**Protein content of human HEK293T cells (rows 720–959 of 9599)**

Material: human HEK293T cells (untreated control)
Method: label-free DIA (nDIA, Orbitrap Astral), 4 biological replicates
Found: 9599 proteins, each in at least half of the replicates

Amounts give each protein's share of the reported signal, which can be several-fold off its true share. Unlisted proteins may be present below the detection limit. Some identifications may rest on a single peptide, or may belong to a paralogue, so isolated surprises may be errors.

| gene | accession | share (%) |
| --- | --- | --- |
| EIF3D | O15371 | 0.024 |
| ANXA13 | P27216 | 0.024 |
| ERO1A | Q96HE7 | 0.024 |
| CDV3 | Q9UKY7 | 0.024 |
| PYCR1 | P32322 | 0.024 |
| PRPF8 | Q6P2Q9 | 0.024 |
| EIF3L | Q9Y262 | 0.024 |
| PFAS | O15067 | 0.024 |
| HK1 | P19367 | 0.024 |
| STT3A | P46977 | 0.024 |
| RPS26 | P62854 | 0.024 |
| BUB3 | O43684 | 0.024 |
| NDUFS5 | O43920 | 0.024 |
| PPP3R1 | P63098 | 0.024 |
| STRAP | Q9Y3F4 | 0.024 |
| LAMP1 | P11279 | 0.024 |
| LMAN2 | Q12907 | 0.024 |
| DBI | P07108 | 0.024 |
| HADH | Q16836 | 0.024 |
| TIMM8B | Q9Y5J9 | 0.024 |
| RRM1 | P23921 | 0.024 |
| KARS1 | Q15046 | 0.024 |
| QARS1 | P47897 | 0.024 |
| IDH2 | P48735 | 0.024 |
| SF3A3 | Q12874 | 0.024 |
| MTHFD2 | P13995 | 0.024 |
| PPP1CC | P36873 | 0.024 |
| PBDC1 | Q9BVG4 | 0.024 |
| ELOC | Q15369 | 0.024 |
| HSPB1 | P04792 | 0.024 |
| ATAD3A | Q9NVI7 | 0.024 |
| CSNK2A1 | P68400 | 0.023 |
| EFHD2 | Q96C19 | 0.023 |
| IDH1 | O75874 | 0.023 |
| APMAP | Q9HDC9 | 0.023 |
| CTTN | Q14247 | 0.023 |
| FARSB | Q9NSD9 | 0.023 |
| USP5 | P45974 | 0.023 |
| CNPY2 | Q9Y2B0 | 0.023 |
| PFKP | Q01813 | 0.023 |
| TOP1MT | Q969P6 | 0.023 |
| PPAT | Q06203 | 0.023 |
| ARL1 | P40616 | 0.023 |
| CALU | O43852 | 0.023 |
| RAB5C | P51148 | 0.023 |
| SMU1 | Q2TAY7 | 0.023 |
| PDAP1 | Q13442 | 0.023 |
| ELOB | Q15370 | 0.023 |
| SEPTIN7 | Q16181 | 0.023 |
| EBNA1BP2 | Q99848 | 0.023 |
| DENND2A | Q9ULE3 | 0.023 |
| PRMT5 | O14744 | 0.022 |
| ANXA11 | P50995 | 0.022 |
| NOLC1 | Q14978 | 0.022 |
| AARS1 | P49588 | 0.022 |
| TARS3 | A2RTX5 | 0.022 |
| DNAJA1 | P31689 | 0.022 |
| ACO2 | Q99798 | 0.022 |
| ACTR3 | P61158 | 0.022 |
| H1-10 | Q92522 | 0.022 |
| PRPS2 | P11908 | 0.022 |
| EIF3K | Q9UBQ5 | 0.022 |
| DYNLRB1 | Q9NP97 | 0.022 |
| SPCS2 | Q15005 | 0.022 |
| NHERF1 | O14745 | 0.022 |
| CDK2 | P24941 | 0.022 |
| UMPS | P11172 | 0.022 |
| NUDT21 | O43809 | 0.022 |
| GRHPR | Q9UBQ7 | 0.022 |
| SET | Q01105 | 0.022 |
| UBE2K | P61086 | 0.022 |
| NAT10 | Q9H0A0 | 0.022 |
| AIMP1 | Q12904 | 0.022 |
| TCOF1 | Q13428 | 0.022 |
| LASP1 | Q14847 | 0.022 |
| AKR1B1 | P15121 | 0.022 |
| SNW1 | Q13573 | 0.022 |
| AHNAK | Q09666 | 0.022 |
| NDUFA5 | Q16718 | 0.022 |
| HYOU1 | Q9Y4L1 | 0.022 |
| PDHB | P11177 | 0.022 |
| TMCO1 | Q9UM00 | 0.022 |
| RPA1 | P27694 | 0.022 |
| SRP14 | P37108 | 0.022 |
| SEPTIN2 | Q15019 | 0.022 |
| PSMD7 | P51665 | 0.021 |
| TRA2A | Q13595 | 0.021 |
| SDHA | P31040 | 0.021 |
| DDX6 | P26196 | 0.021 |
| CHMP4B | Q9H444 | 0.021 |
| GRPEL1 | Q9HAV7 | 0.021 |
| RBM25 | P49756 | 0.021 |
| MRPS34 | P82930 | 0.021 |
| NUDCD2 | Q8WVJ2 | 0.021 |
| GNL3 | Q9BVP2 | 0.021 |
| ACTN2 | P35609 | 0.021 |
| PSMD9 | O00233 | 0.021 |
| NAMPT | P43490 | 0.021 |
| CSDE1 | O75534 | 0.021 |
| SNRPE | P62304 | 0.021 |
| PYGL | P06737 | 0.021 |
| BLVRB | P30043 | 0.021 |
| SH3BGRL | O75368 | 0.021 |
| FARSA | Q9Y285 | 0.021 |
| PPM1G | O15355 | 0.021 |
| CD151 | P48509 | 0.021 |
| XPO1 | O14980 | 0.021 |
| VAMP3 | Q15836 | 0.021 |
| TXLNA | P40222 | 0.021 |
| LSM2 | Q9Y333 | 0.021 |
| ALPK3 | Q96L96 | 0.021 |
| TIMM50 | Q3ZCQ8 | 0.021 |
| PSMB6 | P28072 | 0.021 |
| BLMH | Q13867 | 0.021 |
| NOP56 | O00567 | 0.021 |
| PFDN6 | O15212 | 0.021 |
| REEP5 | Q00765 | 0.021 |
| IMMT | Q16891 | 0.021 |
| UQCRFS1P1 | P0C7P4 | 0.021 |
| PGM1 | P36871 | 0.021 |
| PSPC1 | Q8WXF1 | 0.021 |
| USP10 | Q14694 | 0.021 |
| VAPA | Q9P0L0 | 0.02 |
| SCAMP3 | O14828 | 0.02 |
| NANS | Q9NR45 | 0.02 |
| XPO5 | Q9HAV4 | 0.02 |
| CKM | P06732 | 0.02 |
| PNN | Q9H307 | 0.02 |
| TYMS | P04818 | 0.02 |
| PTPA | Q15257 | 0.02 |
| PFDN1 | O60925 | 0.02 |
| TOMM40 | O96008 | 0.02 |
| CHD4 | Q14839 | 0.02 |
| PSMB7 | Q99436 | 0.02 |
| LARP1 | Q6PKG0 | 0.02 |
| MYL12B/MYL12A | O14950 | 0.02 |
| RFC4 | P35249 | 0.02 |
| PODXL | O00592 | 0.02 |
| LRRC40 | Q9H9A6 | 0.02 |
| ERLIN2 | O94905 | 0.02 |
| SF3B6 | Q9Y3B4 | 0.02 |
| PRMT8 | Q9NR22 | 0.02 |
| SNRNP200 | O75643 | 0.02 |
| NMT1 | P30419 | 0.02 |
| DCTN2 | Q13561 | 0.02 |
| CRYZ | Q08257 | 0.02 |
| LYPLA1 | O75608 | 0.02 |
| SMC2 | O95347 | 0.02 |
| FAT3 | Q8TDW7 | 0.02 |
| SLC7A5 | Q01650 | 0.02 |
| ATP2A2 | P16615 | 0.02 |
| PAFAH1B3 | Q15102 | 0.02 |
| ARPC2 | O15144 | 0.02 |
| TNPO1 | Q92973 | 0.02 |
| PDLIM2 | Q96JY6 | 0.02 |
| CSK | P41240 | 0.02 |
| NTPCR | Q9BSD7 | 0.02 |
| UBA2 | Q9UBT2 | 0.02 |
| GNPNAT1 | Q96EK6 | 0.02 |
| ALDH2 | P05091 | 0.02 |
| MACROH2A2 | Q9P0M6 | 0.02 |
| SLC25A11 | Q02978 | 0.02 |
| SPTAN1 | Q13813 | 0.02 |
| IPO4 | Q8TEX9 | 0.02 |
| PLIN3 | O60664 | 0.02 |
| RAB2A | P61019 | 0.02 |
| TXNL1 | O43396 | 0.02 |
| CTPS1 | P17812 | 0.019 |
| TFRC | P02786 | 0.019 |
| SRRT | Q9BXP5 | 0.019 |
| ATP5PD | O75947 | 0.019 |
| EMD | P50402 | 0.019 |
| CPOX | P36551 | 0.019 |
| CALD1 | Q05682 | 0.019 |
| COX7A2 | P14406 | 0.019 |
| KIF5B | P33176 | 0.019 |
| TCEA1 | P23193 | 0.019 |
| UBE2O | Q9C0C9 | 0.019 |
| SEC22B | O75396 | 0.019 |
| PSMD13 | Q9UNM6 | 0.019 |
| LUC7L | Q9NQ29 | 0.019 |
| COPB1 | P53618 | 0.019 |
| SF1 | Q15637 | 0.019 |
| ACADM | P11310 | 0.019 |
| HP1BP3 | Q5SSJ5 | 0.019 |
| PFN2 | P35080 | 0.019 |
| ITGB1 | P05556 | 0.019 |
| NOC2L | Q9Y3T9 | 0.019 |
| TMEM33 | P57088 | 0.019 |
| RBM39 | Q14498 | 0.019 |
| PSMB3 | P49720 | 0.019 |
| CNN3 | Q15417 | 0.019 |
| DDX27 | Q96GQ7 | 0.019 |
| DARS2 | Q6PI48 | 0.019 |
| AP2A1 | O95782 | 0.019 |
| UBQLN2 | Q9UHD9 | 0.019 |
| PPA2 | Q9H2U2 | 0.019 |
| TXNDC12 | O95881 | 0.019 |
| DRG1 | Q9Y295 | 0.019 |
| IGF2BP3 | O00425 | 0.019 |
| CORO1C | Q9ULV4 | 0.019 |
| DNM1L | O00429 | 0.019 |
| NSF | P46459 | 0.019 |
| MAPK1 | P28482 | 0.019 |
| CPNE1 | Q99829 | 0.019 |
| HSPA4L | O95757 | 0.019 |
| TPM1 | P09493 | 0.019 |
| MYH14 | Q7Z406 | 0.019 |
| MAD2L1 | Q13257 | 0.019 |
| LRRC47 | Q8N1G4 | 0.019 |
| MRPS23 | Q9Y3D9 | 0.019 |
| SPTBN2 | O15020 | 0.019 |
| GSR | P00390 | 0.018 |
| SLC25A13 | Q9UJS0 | 0.018 |
| AK1 | P00568 | 0.018 |
| PSME2 | Q9UL46 | 0.018 |
| HCFC1 | P51610 | 0.018 |
| PIN1 | Q13526 | 0.018 |
| FABP5 | Q01469 | 0.018 |
| COX6C | P09669 | 0.018 |
| RAB6A | P20340 | 0.018 |
| RHEB | Q15382 | 0.018 |
| H1-0 | P07305 | 0.018 |
| NDUFS8 | O00217 | 0.018 |
| BPNT1 | O95861 | 0.018 |
| DDX18 | Q9NVP1 | 0.018 |
| TECR | Q9NZ01 | 0.018 |
| ENSA | O43768 | 0.018 |
| CLTA | P09496 | 0.018 |
| CFAP46 | Q8IYW2 | 0.018 |
| FKBP10 | Q96AY3 | 0.018 |
| GNB2 | P62879 | 0.018 |
| UQCRB | P14927 | 0.018 |
| TMSB15B | A0A087X1C1 | 0.018 |
| TOP2B | Q02880 | 0.018 |
| EEF1A2 | Q05639 | 0.018 |
| IDH3A | P50213 | 0.018 |
| AHCYL1 | O43865 | 0.018 |
| PSMD12 | O00232 | 0.018 |
| ATP5PF | P18859 | 0.018 |